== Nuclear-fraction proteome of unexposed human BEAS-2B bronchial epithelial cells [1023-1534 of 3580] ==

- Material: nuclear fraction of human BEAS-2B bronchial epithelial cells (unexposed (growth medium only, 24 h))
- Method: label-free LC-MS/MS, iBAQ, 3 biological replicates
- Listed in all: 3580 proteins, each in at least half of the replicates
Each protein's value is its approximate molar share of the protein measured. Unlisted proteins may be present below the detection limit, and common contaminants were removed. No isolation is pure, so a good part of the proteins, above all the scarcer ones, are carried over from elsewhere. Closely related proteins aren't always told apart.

- TMEM205  120 ppm, usual location: membrane
- TEX10  120 ppm, usual location: nucleus and nucleoplasm
- DIAPH1  120 ppm, usual location: cell membrane and cell projection
- PPP1CB  120 ppm, usual location: cytoplasm and nucleus
- AGFG1  120 ppm, usual location: nucleus and cytoplasmic vesicle
- TFRC  120 ppm, usual location: cell membrane and melanosome
- UCHL5  110 ppm, usual location: cytoplasm and nucleus
- COPS4  110 ppm, usual location: cytoplasm and nucleus
- GTF3C5  110 ppm, usual location: nucleus
- CCDC47  110 ppm, usual location: endoplasmic reticulum and rough endoplasmic reticulum membrane
- RBM5  110 ppm, usual location: nucleus
- PLOD3  110 ppm, usual location: rough endoplasmic reticulum and endoplasmic reticulum
- APMAP  110 ppm, usual location: membrane
- UBXN4  110 ppm, usual location: endoplasmic reticulum and nucleus
- DCUN1D1  110 ppm, usual location: nucleus and cytoplasm
- SHMT2  110 ppm, usual location: mitochondrion and cytoplasm
- SMN1  110 ppm, usual location: nucleus and gem
- DHX16  110 ppm, usual location: nucleus and nucleoplasm
- BAZ1B  110 ppm, usual location: nucleus
- VPS26A  110 ppm, usual location: cytoplasm and endosome membrane
- RPS20  110 ppm, usual location: cytoplasm
- RPS28  110 ppm, usual location: cytoplasm and cytosol
- EIF2A  110 ppm
- PFKP  110 ppm, usual location: cytoplasm
- DHX38  110 ppm, usual location: nucleus
- NSFL1C  110 ppm, usual location: nucleus and Golgi
- MGST1  110 ppm, usual location: endoplasmic reticulum and mitochondrion
- ASPH  110 ppm, usual location: endoplasmic reticulum and sarcoplasmic reticulum membrane
- ORC4  110 ppm, usual location: nucleus
- ORC3  110 ppm, usual location: nucleus and chromosome
- TJP2  110 ppm, usual location: cell junction and adherens junction
- POU2F1  110 ppm, usual location: nucleus
- NUDT5  110 ppm, usual location: nucleus
- TEAD1  110 ppm, usual location: nucleus
- RPL23  110 ppm, usual location: cytoplasm
- RPS10/RPS10P5  110 ppm, usual location: cytoplasm and nucleus
- ILK  110 ppm, usual location: cell junction and focal adhesion
- NDUFV1  110 ppm, usual location: mitochondrion
- POLR2G  110 ppm, usual location: nucleus
- ANXA11  110 ppm, usual location: cytoplasm and melanosome
- CBX1  110 ppm, usual location: nucleus
- MPHOSPH6  110 ppm, usual location: nucleus and nucleolus
- RBM26  110 ppm
- CHMP1B  110 ppm, usual location: cytoplasm and cytosol
- CHMP4B  110 ppm, usual location: cytoplasm and cytosol
- CTNND1  110 ppm, usual location: cell junction and adherens junction
- TFCP2  110 ppm, usual location: nucleus
- GNL3L  110 ppm, usual location: nucleus and nucleolus
- EPB41L2  110 ppm, usual location: cytoplasm and cytoskeleton
- UTP18  110 ppm, usual location: nucleus and nucleolus
- LEMD3  110 ppm, usual location: nucleus
- YARS1  110 ppm, usual location: cytoplasm and nucleus
- CPNE1  110 ppm, usual location: nucleus and cytoplasm
- ZMYND8  110 ppm, usual location: nucleus and chromosome
- MYADM  110 ppm, usual location: membrane
- GTPBP4  110 ppm, usual location: nucleus and nucleolus
- CAVIN2  110 ppm, usual location: cytoplasm and cytosol
- PDLIM5  110 ppm, usual location: postsynaptic density and presynapse
- CNP  110 ppm, usual location: membrane and melanosome
- MAPRE2  110 ppm, usual location: cytoplasm and cytoskeleton
- NOP14  110 ppm, usual location: nucleus and nucleolus
- AHCTF1  110 ppm, usual location: cytoplasm and nucleus
- IWS1  110 ppm, usual location: nucleus
- RRAS  110 ppm, usual location: cell membrane
- PDLIM1  100 ppm, usual location: cytoplasm and cytoskeleton
- PML  100 ppm, usual location: nucleus and nucleoplasm
- FAM162A  100 ppm, usual location: mitochondrion
- RBPJ  100 ppm, usual location: nucleus and cytoplasm
- SRFBP1  100 ppm, usual location: cytoplasm and perinuclear region
- GMPS  100 ppm, usual location: cytoplasm and cytosol
- STT3A  100 ppm, usual location: endoplasmic reticulum
- CDO1  100 ppm
- SELENOH  100 ppm
- MVK  100 ppm, usual location: cytoplasm and peroxisome
- NUP214  100 ppm, usual location: nucleus and nuclear pore complex
- LAS1L  100 ppm, usual location: nucleus and nucleolus
- PRKCSH  100 ppm, usual location: endoplasmic reticulum
- UBTF  100 ppm, usual location: nucleus and nucleolus
- LARS1  100 ppm, usual location: cytoplasm
- GCN1  100 ppm, usual location: cytoplasm
- ORC5  100 ppm, usual location: nucleus and chromosome
- RBM34  100 ppm, usual location: nucleus and nucleolus
- GSK3B  100 ppm, usual location: cytoplasm and nucleus
- RBM3  100 ppm, usual location: nucleus and cytoplasm
- NUP98  100 ppm, usual location: nucleus and nuclear pore complex
- CWC27  100 ppm, usual location: nucleus
- POLR2E  100 ppm, usual location: nucleus and nucleolus
- GSTO1  100 ppm, usual location: cytoplasm and cytosol
- PAK1IP1  100 ppm, usual location: nucleus and nucleolus
- TUBA1B/TUBA8  100 ppm, usual location: cytoplasm and cytoskeleton
- CDC27  100 ppm, usual location: nucleus and cytoplasm
- TOMM40  100 ppm, usual location: mitochondrion
- SEC24C  100 ppm, usual location: cytoplasmic vesicle and copii-coated vesicle membrane
- NR2F1  100 ppm, usual location: nucleus
- ZYX  100 ppm, usual location: cytoplasm and cytoskeleton
- PSMD11  100 ppm, usual location: nucleus and cytoplasm
- MTA1  100 ppm, usual location: nucleus and cytoplasm
- POGZ  100 ppm, usual location: nucleus and chromosome
- ASF1B  100 ppm, usual location: nucleus and cytoplasm
- GRSF1  100 ppm, usual location: mitochondrion and cytoplasm
- CD44  100 ppm, usual location: cell membrane and cell projection
- NUF2  100 ppm, usual location: nucleus and chromosome
- MYO18A  100 ppm, usual location: Golgi and cytoplasm
- RALB  100 ppm, usual location: cell membrane and midbody
- PKP2  100 ppm, usual location: nucleus and cell junction
- PSMC3  100 ppm, usual location: cytoplasm and nucleus
- ISY1  100 ppm, usual location: nucleus
- SRBD1  100 ppm
- NCAPG2  100 ppm, usual location: nucleus
- RRP9  100 ppm, usual location: nucleus and nucleolus
- RBBP5  99 ppm, usual location: nucleus
- SUPT16H  99 ppm, usual location: nucleus and chromosome
- NUP43  99 ppm, usual location: chromosome and centromere
- RNF2  99 ppm, usual location: nucleus and cytoplasm
- THOC6  99 ppm, usual location: nucleus
- DNAH8  98 ppm, usual location: cytoplasm and cytoskeleton
- ACIN1  97 ppm, usual location: nucleus and nucleoplasm
- ERGIC1  97 ppm, usual location: endoplasmic reticulum and Golgi
- NUP153  97 ppm, usual location: nucleus and nuclear pore complex
- PLS1  97 ppm, usual location: cytoplasm and cell projection
- EXOSC3  97 ppm, usual location: cytoplasm and nucleus
- PSMC1  97 ppm, usual location: cytoplasm and nucleus
- MSMO1  96 ppm, usual location: endoplasmic reticulum
- ACAT2  96 ppm, usual location: cytoplasm and cytosol
- CDKN2AIPNL  96 ppm
- SNX8  96 ppm, usual location: early endosome membrane
- NOC2L  96 ppm, usual location: nucleus and nucleoplasm
- PDCD6IP  96 ppm, usual location: cytoplasm and cytosol
- MARCKS  96 ppm, usual location: cell membrane and cytoplasm
- DNAJC7  95 ppm, usual location: cytoplasm and nucleus
- TAF6  95 ppm, usual location: nucleus
- PPIL2  95 ppm, usual location: nucleus
- ATXN2L  95 ppm, usual location: membrane and cytoplasm
- AQR  95 ppm, usual location: nucleus and nucleoplasm
- ICAM1  94 ppm, usual location: membrane
- GNAI3  94 ppm, usual location: cytoplasm and cell membrane
- ATP5MG  94 ppm, usual location: mitochondrion
- ZCCHC8  94 ppm, usual location: nucleus and nucleoplasm
- MBD3  94 ppm, usual location: nucleus and chromosome
- NOSIP  93 ppm, usual location: cytoplasm and nucleus
- PPA1  93 ppm, usual location: cytoplasm
- GPS1  93 ppm, usual location: cytoplasm and nucleus
- AP1M1  93 ppm, usual location: Golgi and cytoplasmic vesicle
- WDR18  93 ppm, usual location: nucleus and nucleolus
- PSMD3  93 ppm
- EMC2  93 ppm, usual location: endoplasmic reticulum
- LETM1  92 ppm, usual location: mitochondrion
- PRIM2  92 ppm
- KARS1  92 ppm, usual location: cytoplasm and cytosol
- PTRH2  92 ppm, usual location: mitochondrion
- PNPT1  92 ppm, usual location: cytoplasm and mitochondrion
- PPP3CA  92 ppm, usual location: cytoplasm and cell membrane
- NOP9  92 ppm
- HMGCS1  92 ppm, usual location: cytoplasm
- RNMT  91 ppm, usual location: nucleus
- LRRC47  91 ppm
- LEO1  91 ppm, usual location: nucleus
- NDUFS2  91 ppm, usual location: mitochondrion
- CDC42EP4  91 ppm, usual location: endomembrane system and cytoplasm
- STAT1  91 ppm, usual location: cytoplasm and nucleus
- CDCA7L  91 ppm, usual location: cytoplasm and nucleus
- HSP90AB4P  91 ppm, usual location: cytoplasm
- WDR33  90 ppm, usual location: nucleus
- CD2AP  90 ppm, usual location: cytoplasm and cytoskeleton
- CSNK2A2  90 ppm, usual location: nucleus and cytoplasm
- NEDD8  90 ppm, usual location: nucleus
- CWF19L1  90 ppm
- ARCN1  90 ppm, usual location: cytoplasm and Golgi
- NDUFB5  90 ppm, usual location: mitochondrion
- UBLCP1  89 ppm, usual location: nucleus
- TMX4  89 ppm, usual location: nucleus and endoplasmic reticulum
- SKA3  89 ppm, usual location: cytoplasm and cytoskeleton
- SRSF4  89 ppm, usual location: nucleus
- FAR1  89 ppm, usual location: peroxisome
- TMX1  89 ppm, usual location: endoplasmic reticulum and mitochondrion
- TMED2  89 ppm, usual location: cytoplasmic vesicle membrane and cytoplasmic vesicle
- RPL35A  89 ppm, usual location: cytoplasm
- NUP88  89 ppm, usual location: nucleus and nuclear pore complex
- RAI14  88 ppm, usual location: cytoplasm and cytoskeleton
- QARS1  88 ppm, usual location: cytoplasm and cytosol
- AP1B1  88 ppm, usual location: Golgi and cytoplasmic vesicle
- SNRPD2  88 ppm, usual location: cytoplasm and cytosol
- POLR2B  88 ppm, usual location: nucleus
- PRPF38A  88 ppm, usual location: nucleus
- FOXK2  88 ppm, usual location: nucleus and cytoplasm
- BLVRA  88 ppm, usual location: cytoplasm and cytosol
- ACOT7  88 ppm, usual location: cytoplasm and cytosol
- TWF2  88 ppm, usual location: cytoplasm and cytoskeleton
- HEATR1  88 ppm, usual location: nucleus and nucleolus
- BSG  87 ppm, usual location: melanosome and cell membrane
- NCOA5  87 ppm, usual location: nucleus
- DCUN1D5  87 ppm, usual location: nucleus and cytoplasm
- ZC3H14  87 ppm, usual location: nucleus and cytoplasm
- ALKBH5  87 ppm, usual location: nucleus
- ACOT9  87 ppm, usual location: mitochondrion
- ARPC5L  87 ppm, usual location: cytoplasm and cytoskeleton
- TOE1  87 ppm, usual location: nucleus and nucleolus
- PDCD11  87 ppm, usual location: nucleus and nucleolus
- HSD17B10  86 ppm, usual location: mitochondrion
- SUGP2  86 ppm, usual location: nucleus
- PSMD4  86 ppm
- POLR1A  86 ppm, usual location: nucleus and nucleolus
- ALDOC  86 ppm
- CEBPZ  86 ppm, usual location: nucleus
- PPIL4  85 ppm, usual location: nucleus
- NELFB  85 ppm, usual location: nucleus
- TOMM20  85 ppm, usual location: mitochondrion
- POLDIP3  85 ppm, usual location: nucleus and cytoplasm
- MPDU1  85 ppm, usual location: membrane
- RPRD2  85 ppm
- LEMD2  85 ppm, usual location: nucleus and cytoplasm
- SUGP1  85 ppm, usual location: nucleus
- ESYT1  85 ppm, usual location: endoplasmic reticulum and cell membrane
- RPS12  85 ppm, usual location: cytoplasm and nucleus
- ERC1  85 ppm, usual location: cytoplasm and cytoskeleton
- ARHGAP17  84 ppm, usual location: membrane and cytoplasm
- PTPN1  84 ppm, usual location: endoplasmic reticulum
- PDLIM2  84 ppm, usual location: cytoplasm and nucleus
- MED20  84 ppm, usual location: nucleus
- NRM  84 ppm, usual location: nucleus
- FADS2  84 ppm, usual location: endoplasmic reticulum
- SLFN11  84 ppm, usual location: nucleus and chromosome
- EMC3  84 ppm, usual location: endoplasmic reticulum
- ARGLU1  84 ppm, usual location: nucleus and chromosome
- CTSZ  84 ppm, usual location: lysosome
- NCAPD3  83 ppm, usual location: nucleus
- ATP5PB  83 ppm, usual location: mitochondrion
- THOC3  83 ppm, usual location: nucleus
- SLC7A5  83 ppm, usual location: apical cell membrane and cell membrane
- ARPC1A  83 ppm, usual location: cytoplasm and cytoskeleton
- SNRPB/SNRPN  83 ppm, usual location: cytoplasm and cytosol
- TNPO1  83 ppm, usual location: cytoplasm and nucleus
- ERLIN2  83 ppm, usual location: endoplasmic reticulum
- SPIN1  83 ppm, usual location: nucleus and nucleolus
- LSM14A  83 ppm, usual location: cytoplasm and p-body
- NDUFA11  83 ppm, usual location: mitochondrion
- COPS2  82 ppm, usual location: cytoplasm and nucleus
- RPS4Y1  82 ppm
- CTR9  82 ppm, usual location: nucleus
- CDCA2  82 ppm, usual location: nucleus
- SNW1  82 ppm, usual location: nucleus
- ACAD9  82 ppm, usual location: mitochondrion
- VAT1  82 ppm, usual location: cytoplasm and mitochondrion
- USP14  82 ppm, usual location: cytoplasm and cell membrane
- RB1  82 ppm, usual location: nucleus and cytoplasm
- SURF4  81 ppm, usual location: endoplasmic reticulum and Golgi
- BAZ1A  81 ppm, usual location: nucleus
- RTF2  81 ppm, usual location: chromosome
- XRCC1  81 ppm, usual location: nucleus and chromosome
- SAFB2  81 ppm, usual location: cytoplasm and nucleus
- INTS8  81 ppm, usual location: nucleus and chromosome
- NELFCD  81 ppm, usual location: nucleus
- OXSR1  81 ppm, usual location: cytoplasm
- GTF3C1  81 ppm, usual location: nucleus
- EBP  81 ppm, usual location: endoplasmic reticulum and nucleus
- FUBP3  81 ppm, usual location: nucleus
- VIRMA  81 ppm, usual location: nucleus and nucleoplasm
- TAF4  80 ppm, usual location: nucleus
- LARP1  80 ppm, usual location: cytoplasm and cytoplasmic granule
- PRP4K  80 ppm, usual location: nucleus and chromosome
- TERF2  80 ppm, usual location: nucleus and chromosome
- SDHA  80 ppm, usual location: mitochondrion
- FLOT1  80 ppm, usual location: cell membrane and endosome
- ARPC3  80 ppm, usual location: cytoplasm and cytoskeleton
- MYH14  80 ppm
- METAP1  80 ppm, usual location: cytoplasm
- NOL11  80 ppm, usual location: nucleus and nucleolus
- COTL1  80 ppm, usual location: cytoplasm and cytoskeleton
- SSU72  80 ppm, usual location: nucleus and cytoplasm
- SNF8  80 ppm, usual location: cytoplasm and endosome membrane
- RAB8A  79 ppm, usual location: cell membrane and Golgi
- FKBP8  79 ppm, usual location: mitochondrion
- LGALS1  79 ppm, usual location: secreted and extracellular space
- RGCC  79 ppm, usual location: cytoplasm and nucleus
- TNFAIP2  79 ppm
- FNBP4  79 ppm
- WDR12  79 ppm, usual location: nucleus and nucleolus
- ERCC3  79 ppm, usual location: nucleus
- CYC1  78 ppm, usual location: mitochondrion
- CCNT1  78 ppm, usual location: nucleus
- BOD1L1  78 ppm, usual location: chromosome
- SRP54  78 ppm, usual location: nucleus and cytoplasm
- DCTN3  78 ppm, usual location: cytoplasm and cytoskeleton
- DMAP1  78 ppm, usual location: nucleus and cytoplasm
- UQCR10  78 ppm, usual location: mitochondrion
- ILKAP  78 ppm, usual location: cytoplasm
- DDX52  78 ppm, usual location: nucleus and nucleolus
- CSK  78 ppm, usual location: cytoplasm and cell membrane
- EDC4  77 ppm, usual location: cytoplasm and p-body
- TWF1  77 ppm, usual location: cytoplasm and cytoskeleton
- MYO1B  77 ppm
- NPEPPS  77 ppm, usual location: cytoplasm and cytosol
- LUZP1  77 ppm, usual location: cytoplasm and cytoskeleton
- KPNA1  77 ppm, usual location: cytoplasm and nucleus
- DLST  76 ppm, usual location: mitochondrion and nucleus
- CSNK1D  76 ppm, usual location: cytoplasm and nucleus
- RSL1D1  76 ppm, usual location: nucleus and nucleolus
- CPSF2  76 ppm, usual location: nucleus
- CAB39  76 ppm, usual location: cytoplasm
- PABPC4  76 ppm, usual location: cytoplasm
- CHMP3  76 ppm, usual location: cytoplasm and cytosol
- NUP107  76 ppm, usual location: nucleus and nuclear pore complex
- INTS12  76 ppm, usual location: nucleus
- UBE2E3  76 ppm, usual location: nucleus and cytoplasm
- DIDO1  76 ppm, usual location: cytoplasm and nucleus
- CPNE3  76 ppm, usual location: nucleus and cytoplasm
- DDB2  76 ppm, usual location: nucleus and chromosome
- VPS35  75 ppm, usual location: cytoplasm and membrane
- BCL7C  75 ppm
- PCYT1A  75 ppm, usual location: cytoplasm and cytosol
- MEN1  75 ppm, usual location: nucleus
- TOMM70  75 ppm, usual location: mitochondrion
- LRRC40  75 ppm
- ATP1B3  75 ppm, usual location: apical cell membrane and basolateral cell membrane
- AARS1  75 ppm, usual location: cytoplasm and nucleus
- BRI3BP  75 ppm, usual location: mitochondrion
- HNRNPLL  75 ppm
- SNX9  74 ppm, usual location: cytoplasmic vesicle membrane and cell membrane
- PARN  74 ppm, usual location: nucleus and cytoplasm
- PFN2  74 ppm, usual location: cytoplasm and cytoskeleton
- PSMD13  74 ppm
- EXOSC5  74 ppm, usual location: nucleus and nucleolus
- AP3S1  74 ppm, usual location: Golgi and cytoplasmic vesicle membrane
- NUSAP1  74 ppm, usual location: cytoplasm and nucleus
- SPATS2L  74 ppm, usual location: cytoplasm and nucleus
- RCN2  74 ppm, usual location: endoplasmic reticulum
- GPX8  74 ppm, usual location: membrane
- LRRFIP1  74 ppm, usual location: nucleus and cytoplasm
- MOB1A/MOB1B  74 ppm
- NLE1  74 ppm, usual location: nucleus and nucleolus
- NUP155  73 ppm, usual location: nucleus and nuclear pore complex
- OTUB1  73 ppm, usual location: cytoplasm
- RAVER1  73 ppm, usual location: nucleus and cytoplasm
- COPA  73 ppm, usual location: cytoplasm and Golgi
- UTP3  73 ppm, usual location: nucleus and nucleolus
- DNAJC17  73 ppm, usual location: cytoplasm and nucleus
- RPA2  73 ppm, usual location: nucleus and pml body
- ECHS1  72 ppm, usual location: mitochondrion
- VAPA  72 ppm, usual location: endoplasmic reticulum and cell membrane
- ZBTB7A  72 ppm, usual location: nucleus
- PACSIN3  72 ppm, usual location: cytoplasm and cell membrane
- SRP68  72 ppm, usual location: cytoplasm and nucleus
- SORBS2  72 ppm, usual location: cytoplasm and perinuclear region
- ACAT1  72 ppm, usual location: mitochondrion
- MARS1  72 ppm, usual location: cytoplasm and cytosol
- WARS1  72 ppm, usual location: cytoplasm
- PGRMC2  71 ppm, usual location: membrane and nucleus
- GABPA  71 ppm, usual location: nucleus
- MED16  71 ppm, usual location: nucleus
- LAMP1  71 ppm, usual location: lysosome and endosome membrane
- CDC23  71 ppm
- KRI1  71 ppm
- NUFIP2  71 ppm, usual location: nucleus and cytoplasm
- HEXIM1  71 ppm, usual location: nucleus and cytoplasm
- HPF1  71 ppm, usual location: chromosome and nucleus
- INTS14  71 ppm, usual location: nucleus
- DDRGK1  71 ppm, usual location: endoplasmic reticulum
- CHID1  71 ppm, usual location: secreted and lysosome
- PNO1  71 ppm, usual location: nucleus and nucleolus
- GDI1  70 ppm, usual location: cytoplasm and Golgi
- VTA1  70 ppm, usual location: cytoplasm and endosome membrane
- CUL4B  70 ppm, usual location: cytoplasm and nucleus
- EPRS1  70 ppm, usual location: cytoplasm and cytosol
- NUP50  70 ppm, usual location: nucleus and nuclear pore complex
- AP1S1  70 ppm, usual location: Golgi and cytoplasmic vesicle membrane
- SLC25A13  70 ppm, usual location: mitochondrion
- NOL9  70 ppm, usual location: nucleus and nucleolus
- PSMC4  69 ppm, usual location: cytoplasm and nucleus
- GOT2  69 ppm, usual location: mitochondrion and cell membrane
- POLD3  69 ppm, usual location: cytoplasm and nucleus
- PROSER2  69 ppm
- GLG1  69 ppm, usual location: Golgi and cytoplasm
- DHX29  69 ppm, usual location: cytoplasm
- KAT7  69 ppm, usual location: nucleus and chromosome
- IPO5  69 ppm, usual location: cytoplasm and nucleus
- GPKOW  69 ppm, usual location: nucleus
- VPS72  68 ppm, usual location: nucleus
- UBE2K  68 ppm, usual location: cytoplasm
- ZNF638  68 ppm, usual location: nucleus
- LARP7  68 ppm, usual location: nucleus and nucleoplasm
- DDX55  68 ppm, usual location: nucleus and nucleoplasm
- ETFB  68 ppm, usual location: mitochondrion
- CYGB  68 ppm, usual location: cytoplasm and nucleus
- THOC7  68 ppm, usual location: cytoplasm and nucleus
- PYCR1  68 ppm, usual location: mitochondrion
- KNOP1  68 ppm, usual location: nucleus and nucleolus
- ALDH3A2  68 ppm, usual location: microsome membrane and endoplasmic reticulum
- TMCO1  68 ppm, usual location: endoplasmic reticulum and Golgi
- USP7  67 ppm, usual location: nucleus and cytoplasm
- ARL6IP6  67 ppm, usual location: nucleus
- CRYBG1  67 ppm
- NME2  67 ppm, usual location: cytoplasm and cell projection
- RBM15  67 ppm, usual location: nucleus and nucleoplasm
- SNX6  67 ppm, usual location: early endosome and early endosome membrane
- CCNA2  67 ppm, usual location: nucleus and cytoplasm
- FOXO3  66 ppm, usual location: cytoplasm and cytosol
- NDUFB3  66 ppm, usual location: mitochondrion
- BAX  66 ppm, usual location: mitochondrion and cytoplasm
- CLASP1  66 ppm, usual location: cytoplasm and cytoskeleton
- WDR77  66 ppm, usual location: nucleus and cytoplasm
- ALDH7A1  66 ppm, usual location: cytoplasm and cytosol
- CUX1  66 ppm, usual location: nucleus
- RXRA  66 ppm, usual location: nucleus and cytoplasm
- GET3  66 ppm, usual location: cytoplasm and endoplasmic reticulum
- NMD3  66 ppm, usual location: cytoplasm and nucleus
- MPHOSPH10  66 ppm, usual location: nucleus and nucleolus
- CKB  66 ppm, usual location: cytoplasm and cytosol
- GSK3A  66 ppm
- NUP205  66 ppm, usual location: nucleus and nuclear pore complex
- TMEM14C  65 ppm, usual location: mitochondrion
- PMPCA  65 ppm, usual location: mitochondrion
- RPL22L1  65 ppm
- SEH1L  65 ppm, usual location: chromosome and centromere
- CCNK  65 ppm, usual location: nucleus
- YY2  65 ppm, usual location: nucleus
- ITCH  65 ppm, usual location: cell membrane and cytoplasm
- CDC42  65 ppm, usual location: cell membrane and cytoplasm
- CTNNB1  65 ppm, usual location: cytoplasm and nucleus
- ROCK1  65 ppm, usual location: cytoplasm and cytoskeleton
- INTS1  65 ppm, usual location: nucleus
- ZC3H11A  65 ppm, usual location: nucleus
- PNN  65 ppm, usual location: nucleus and cell junction
- RRP1  65 ppm, usual location: nucleus and nucleolus
- CMTR1  65 ppm, usual location: nucleus
- CTBP1  65 ppm, usual location: cytoplasm and nucleus
- MRPL1  65 ppm, usual location: mitochondrion
- CREBBP  64 ppm, usual location: cytoplasm and nucleus
- DCTN4  64 ppm, usual location: cytoplasm and cytoskeleton
- SFXN1  64 ppm, usual location: mitochondrion
- PSMD12  64 ppm
- ARPC5  64 ppm, usual location: cytoplasm and cytoskeleton
- ATXN10  64 ppm, usual location: cytoplasm and perinuclear region
- SEC23A  64 ppm, usual location: cytoplasmic vesicle and copii-coated vesicle membrane
- NFATC2IP  64 ppm, usual location: nucleus and cytoplasm
- ELMO2  63 ppm, usual location: cytoplasm and cytosol
- YTHDF1  63 ppm, usual location: cytoplasm and p-body
- ERP44  63 ppm, usual location: endoplasmic reticulum
- PRPF38B  63 ppm, usual location: nucleus
- NOMO3/NOMO2  63 ppm, usual location: endoplasmic reticulum
- MORF4L2  63 ppm, usual location: nucleus
- RAB2A  63 ppm, usual location: endoplasmic reticulum and melanosome
- IARS1  63 ppm, usual location: cytoplasm and cytosol
- GSN  63 ppm, usual location: cytoplasm and cytoskeleton
- ITGB1  63 ppm, usual location: cell membrane and cell projection
- MRGBP  63 ppm, usual location: nucleus
- POLR2A  63 ppm, usual location: nucleus and cytoplasm
- SUDS3  63 ppm, usual location: nucleus
- MSH3  63 ppm
- PGRMC1  62 ppm, usual location: microsome membrane and smooth endoplasmic reticulum membrane
- LIG1  62 ppm, usual location: nucleus
- ELOVL1  62 ppm, usual location: endoplasmic reticulum
- LMAN2  62 ppm, usual location: endoplasmic reticulum and Golgi
- NPC1  62 ppm, usual location: late endosome membrane and lysosome
- COPE  62 ppm, usual location: cytoplasm and Golgi
- NDUFB11  62 ppm, usual location: mitochondrion
- CYP51A1  62 ppm, usual location: endoplasmic reticulum and microsome membrane
- MCU  62 ppm, usual location: mitochondrion
- MED17  62 ppm, usual location: nucleus
- USP3  62 ppm, usual location: nucleus and cytoplasm
- MED21  62 ppm, usual location: nucleus
- SF3B4  62 ppm, usual location: nucleus
- VPS36  62 ppm, usual location: cytoplasm and endosome
- PTGR1  62 ppm, usual location: cytoplasm
- EPHA2  62 ppm, usual location: cell membrane and cell projection
- PSMD2  62 ppm
- BRD2  62 ppm, usual location: nucleus and chromosome
- SMAP1  62 ppm, usual location: cell membrane
- SEPTIN6  62 ppm, usual location: cytoplasm and cytoskeleton
- ING2  61 ppm, usual location: nucleus
- PIAS1  61 ppm, usual location: nucleus and pml body
- EIF4E  61 ppm, usual location: cytoplasm and p-body
- NASP  61 ppm, usual location: cytoplasm and nucleus
- SUSD2  61 ppm, usual location: cell membrane
- XPA  61 ppm, usual location: nucleus
- SEC13  61 ppm, usual location: cytoplasmic vesicle and copii-coated vesicle membrane
- COPB1  61 ppm, usual location: cytoplasm and Golgi
- ARFGAP3  60 ppm, usual location: cytoplasm and Golgi
- ZC3HC1  60 ppm, usual location: nucleus
- AP1G1  60 ppm, usual location: Golgi and cytoplasmic vesicle
- IPO8  60 ppm, usual location: cytoplasm and nucleus
- ATP13A1  60 ppm, usual location: endoplasmic reticulum
- NOL12  60 ppm, usual location: nucleus and nucleolus
- QRICH1  60 ppm, usual location: nucleus and cytoplasm
- TLK2  60 ppm, usual location: nucleus and nucleoplasm
- UQCC1  59 ppm, usual location: mitochondrion and cytoplasmic vesicle
- S100A14  59 ppm, usual location: cytoplasm
- CHD8  59 ppm, usual location: nucleus
- MED1  59 ppm, usual location: nucleus
- HMOX1  59 ppm, usual location: endoplasmic reticulum
- PSMC3IP  59 ppm, usual location: nucleus
- DHX8  59 ppm, usual location: nucleus
- PDE6D  59 ppm, usual location: cytoplasm and cytosol
- ZNF830  59 ppm, usual location: nucleus and chromosome
- DARS2  59 ppm, usual location: mitochondrion
- GIGYF2  59 ppm
- NCLN  59 ppm, usual location: endoplasmic reticulum
- PHF10  59 ppm, usual location: nucleus
- ARHGEF1  59 ppm, usual location: cytoplasm and membrane
- PHC2  59 ppm, usual location: nucleus
- CNOT9  59 ppm, usual location: nucleus and cytoplasm
- SQSTM1  59 ppm, usual location: cytoplasmic vesicle and autophagosome
- P4HA1  59 ppm, usual location: endoplasmic reticulum
- SAMHD1  58 ppm, usual location: nucleus and chromosome
- TAF15  58 ppm, usual location: nucleus and cytoplasm
- SF1  58 ppm, usual location: nucleus
- ZMYM2  58 ppm, usual location: nucleus
- PRKAR1A  58 ppm, usual location: cell membrane
- ZFP91  58 ppm, usual location: nucleus
- GGH  58 ppm, usual location: secreted and extracellular space
- SLTM  58 ppm, usual location: nucleus
- DRG2  58 ppm, usual location: nucleus and cytoplasm
- METAP2  58 ppm, usual location: cytoplasm